ins1 INSIG family protein, Schizosaccharomyces pombe

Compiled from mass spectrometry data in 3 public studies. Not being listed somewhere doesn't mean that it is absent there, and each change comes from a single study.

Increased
thiamine (4 h, slp1 repression) vs 0 h, in fission yeast p41-nmt1:slp1 cells grown in EMM: 1.6x (n=4)
thiamine (6 h, slp1 repression) vs 0 h, in fission yeast p41-nmt1:slp1 cells grown in EMM: 2.3x (n=4)
phosphate-free medium for 4 h vs before starvation, in Schizosaccharomyces pombe whole-cell lysates: 1.4x
phosphate-free medium for 8 h vs before starvation, in Schizosaccharomyces pombe whole-cell lysates: 1.6x
phosphate-free medium for 12 h vs before starvation, in Schizosaccharomyces pombe whole-cell lysates: 1.7x
phosphate-free medium for 24 h vs before starvation, in Schizosaccharomyces pombe whole-cell lysates: 1.9x

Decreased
phosphate starvation for 12 h vs phosphate-replete medium, in culture medium of Schizosaccharomyces pombe cells grown in defined synthetic medium for 12 h: 2.9x (n=3)